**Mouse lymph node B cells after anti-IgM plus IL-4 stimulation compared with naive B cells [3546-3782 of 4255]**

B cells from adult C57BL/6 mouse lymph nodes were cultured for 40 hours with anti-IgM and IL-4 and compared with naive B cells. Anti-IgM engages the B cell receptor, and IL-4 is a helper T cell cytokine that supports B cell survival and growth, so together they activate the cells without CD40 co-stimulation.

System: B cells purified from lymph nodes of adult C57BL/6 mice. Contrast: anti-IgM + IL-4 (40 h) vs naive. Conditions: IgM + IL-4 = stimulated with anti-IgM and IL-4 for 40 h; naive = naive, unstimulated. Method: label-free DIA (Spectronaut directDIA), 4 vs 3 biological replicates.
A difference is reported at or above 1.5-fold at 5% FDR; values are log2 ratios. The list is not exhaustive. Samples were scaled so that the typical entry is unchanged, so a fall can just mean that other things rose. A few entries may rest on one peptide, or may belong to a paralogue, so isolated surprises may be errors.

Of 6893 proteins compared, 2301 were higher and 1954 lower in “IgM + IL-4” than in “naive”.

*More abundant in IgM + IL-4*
gene name	protein id	log2 fold change
Ywhag	P61982	+0.9
Hspa5	P20029	+0.9
Syncrip	Q7TMK9	+0.9
Tnpo2	Q99LG2	+0.9
Nup205	B9EJ54	+0.9
Mier1	Q5UAK0	+0.9
Tmem147	Q9CQG6	+0.9
Rnf13	O54965	+0.9
Eif3d	O70194	+0.9
Rcl1	Q9JJT0	+0.9
Prmt1	Q9JIF0	+0.9
Dhx36	Q8VHK9	+0.8
Agfg1	Q8K2K6	+0.8
Hgh1	Q8C3I8	+0.8
Zbtb21	E9Q3R9	+0.8
Tnrc6b	Q8BKI2	+0.8
Ift22	Q9DAI2	+0.8
Kif13b	A0A286YCV9	+0.8
Mrpl15	Q9CPR5	+0.8
Nup133	Q8R0G9	+0.8
Psmc1	P62192	+0.8
Mrps21	P58059	+0.8
Aatf	Q9JKX4	+0.8
Ddx50	Q99MJ9	+0.8
Mrps34	Q9JIK9	+0.8
Ngdn	Q9DB96	+0.8
Rpl10a	P53026	+0.8
Mrpl53	Q9D1H8	+0.8
Aaas	P58742	+0.8
Fam136a	Q9CR98	+0.8
Lclat1	Q3UN02	+0.8
Phgdh	Q61753	+0.8
Mrpl38	Q8K2M0	+0.8
Orc3	Q9JK30	+0.8
Ksr1	Q61097	+0.8
Kmt2d	Q6PDK2	+0.8
Yars1	Q91WQ3	+0.8
Tlk2	O55047	+0.8
Hspd1	P63038	+0.8
Emc2	Q9CRD2	+0.8
Ccdc59	Q8R2N0	+0.8
H2-K1	P01901	+0.8
Rabepk	Q8VCH5	+0.8
Jpt1	P97825	+0.8
Polr3e	Q9CZT4	+0.8
Mrpl16	Q99N93	+0.8
Cog7	Q3UM29	+0.8
Rps7	P62082	+0.8
Tbcb	Q9D1E6	+0.8
Anapc5	Q8BTZ4	+0.8
Reep5	Q60870	+0.8
Pus7	Q91VU7	+0.8
Rasa1	E9PYG6	+0.8
Spty2d1	Q68FG3	+0.8
Usp28	Q5I043	+0.8
Rexo2	Q9D8S4	+0.8
Nap1l1	P28656	+0.8
Xiap	Q60989	+0.8
Nudcd3	Q8R1N4	+0.8
Rpl30	P62889	+0.8
Tprn	A2AI08	+0.8
Vbp1	P61759	+0.8
Ubfd1	Q78JW9	+0.8
Mocs3	A2BDX3	+0.8
Rars2	Q3U186	+0.8
Cenpu	Q8C4M7	+0.8
Atp5f1d	Q9D3D9	+0.8
Coil	Q5SU73	+0.8
Slc30a5	Q8R4H9	+0.8
Tefm	Q5SSK3	+0.8
Commd6	Q3V4B5	+0.8
Rps25	P62852	+0.8
Wdr74	Q8VCG3	+0.8
Mia3	Q8BI84	+0.8
Plin3	Q9DBG5	+0.8
Baz2a	Q91YE5	+0.8
Ube4b	Q9ES00	+0.8
Svil	Q8K4L3	+0.8
Ccdc117	Q6PB51	+0.8
Rabl6	Q5U3K5	+0.8
Mrps16	Q9CPX7	+0.8
Ncl	P09405	+0.8
Erlec1	Q8VEH8	+0.8
Slc30a7	Q9JKN1	+0.8
Apobec3	Q99J72	+0.8
Wdtc1	Q80ZK9	+0.8
Panx1	Q9JIP4	+0.8
Elf4	Q9Z2U4	+0.8
Wrnip1	Q91XU0	+0.8
Xpo5	Q924C1	+0.8
Cdyl2	Q9D5D8	+0.8
Cct6a	P80317	+0.8
Ttc1	Q91Z38	+0.8
Abt1	Q9QYL7	+0.8
Phc2	Q9QWH1	+0.8
Thumpd3	P97770	+0.8
Cog3	Q8CI04	+0.8
Diaph2	O70566	+0.8
Zfr	O88532	+0.8
Cct4	P80315	+0.8
Tyk2	Q9R117	+0.8
Eif6	O55135	+0.8
Cdv3	Q4VAA2	+0.8
Zfand6	Q9DCH6	+0.8
Ascc1	Q9D8Z1	+0.8
Gfer	P56213	+0.8
Ahctf1	Q8CJF7	+0.8
Mrpl47	Q8K2Y7	+0.8
Slc25a32	Q8BMG8	+0.8
Ube2j1	Q9JJZ4	+0.8
Kti12	Q9D1R2	+0.8
Qtrt1	Q9JMA2	+0.8
Trub1	Q8C0D0	+0.8
Med1	Q925J9	+0.8
Rfc1	P35601	+0.8
Phf6	Q9D4J7	+0.8
Mrpl49	Q9CQ40	+0.8
Pdcd2	P46718	+0.8

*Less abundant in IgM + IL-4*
gene	accession	log2 fold change
Zmiz1	Q6P1E1	-0.8
Csnk1g3	Q8C4X2	-0.8
Cpne3	Q8BT60	-0.8
Uvrag	Q8K245	-0.8
Vps33a	Q9D2N9	-0.8
Pdlim7	Q3TJD7	-0.8
Akr7a2	Q8CG76	-0.8
Ino80c	Q8BHA0	-0.8
Nudt21	Q9CQF3	-0.8
Pitpnm2	Q6ZPQ6	-0.8
Chp1	P61022	-0.8
Nme7	Q9QXL8	-0.8
Capn2	O08529	-0.8
Mtnd4	P03911	-0.8
Wdr45b	Q9CR39	-0.8
Rab24	P35290	-0.8
Slc9a6	A1L3P4	-0.8
Nckap1l	Q8K1X4	-0.8
Tbc1d20	Q9D9I4	-0.8
Tkt	P40142	-0.8
Septin6	Q9R1T4	-0.8
Tbl1xr1	Q8BHJ5	-0.8
Hibch	Q8QZS1	-0.8
Prdx3	P20108	-0.8
Krit1	Q6S5J6	-0.8
Tnfrsf13c	Q9D8D0	-0.8
Rpain	Q9CWY9	-0.8
Actg1	P63260	-0.8
Sart3	Q9JLI8	-0.8
Wdr11	Q8K1X1	-0.8
Tom1	O88746	-0.8
Pdha1	P35486	-0.8
Cat	P24270	-0.8
Rab18	P35293	-0.8
Cs	Q9CZU6	-0.7
Capza2	P47754	-0.7
Tln2	Q71LX4	-0.7
Cdc5l	Q6A068	-0.7
Arhgdia	Q99PT1	-0.7
Q80X32	Q80X32	-0.7
Ppp3cb	P48453	-0.7
Mtmr3	Q8K296	-0.7
Arhgef6	Q8K4I3	-0.7
Pxn	Q8VI36	-0.7
Nudt14	Q9D142	-0.7
Osbpl2	Q8BX94	-0.7
Agk	Q9ESW4	-0.7
Dhrs11	Q3U0B3	-0.7
Hmgn5	Q9JL35	-0.7
Tmem260	Q8BMD6	-0.7
Coro1c	Q9WUM4	-0.7
Ppp2r5c	Q60996	-0.7
Gpkow	Q56A08	-0.7
Gpr183	Q3U6B2	-0.7
Mdh2	P08249	-0.7
Tcirg1	Q91W06	-0.7
Ywhaz	P63101	-0.7
Cmtm6	Q9CZ69	-0.7
Atp5mf	P56135	-0.7
Pgrmc2	Q80UU9	-0.7
Tbp	P29037	-0.7
Hsd17b10	O08756	-0.7
Mtmr2	Q9Z2D1	-0.7
Arhgef7	Q9ES28	-0.7
Ufl1	Q8CCJ3	-0.7
Psip1	Q99JF8	-0.7
Limk2	O54785	-0.7
Ndufs8	Q8K3J1	-0.7
Elmo2	Q8BHL5	-0.7
Surf4	Q64310	-0.7
Rab2a	P53994	-0.7
Tap2	P36371	-0.7
Akt3	Q9WUA6	-0.7
Hsd17b8	P50171	-0.7
Dhrs7	Q9CXR1	-0.7
Rbsn	Q80Y56	-0.7
Cdk5rap2	Q8K389	-0.7
Csad	Q9DBE0	-0.7
Esco1	Q69Z69	-0.7
Scamp2	Q9ERN0	-0.7
Lsm4	Q9QXA5	-0.7
Snrpe	P62305	-0.7
Smndc1	Q8BGT7	-0.7
Rictor	Q6QI06	-0.7
Aak1	Q3UHJ0	-0.7
Polr2c	P97760	-0.7
Decr1	Q9CQ62	-0.7
Ehd4	Q9EQP2	-0.7
Gorasp2	Q99JX3	-0.7
Tapt1	Q4VBD2	-0.7
Isg15	Q64339	-0.7
Gyg1	Q9R062	-0.7
Glod4	Q9CPV4	-0.7
Sigirr	Q9JLZ8	-0.7
Adrm1	Q9JKV1	-0.7
Clptm1l	Q8BXA5	-0.7
Ccar1	Q8CH18	-0.7
Amdhd2	Q8JZV7	-0.7
Pan2	Q8BGF7	-0.7
Babam2	Q8K3W0	-0.7
Zcchc8	Q9CYA6	-0.7
Pot1	Q91WC1	-0.7
Gatb	Q99JT1	-0.7
Tcof1	O08784	-0.7
Vps13c	Q8BX70	-0.7
Mgat1	P27808	-0.7
Cryzl1	Q921W4	-0.7
Mus81	Q91ZJ0	-0.7
Rad21	Q61550	-0.7
Ndufa6	Q9CQZ5	-0.7
Fam98b	Q80VD1	-0.7
Cyb5r1	Q9DB73	-0.7
Preb	Q9WUQ2	-0.7
Adprm	Q99KS6	-0.7
Hus1	Q8BQY8	-0.7
Sin3a	Q60520	-0.7
Vps8	Q0P5W1	-0.7
Msra	Q9D6Y7	-0.7
Snap29	Q9ERB0	-0.7